Neurospora crassa NCU00891 – D-xylulose reductase

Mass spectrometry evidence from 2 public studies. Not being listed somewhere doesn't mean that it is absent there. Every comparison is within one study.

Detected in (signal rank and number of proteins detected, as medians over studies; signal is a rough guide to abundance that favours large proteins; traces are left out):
conidia | no. 1500 of 3600 (1 study)
cultured cells | no. 1600 of 3600 (1 study)
mycelium | no. 1700 of 3600 (1 study)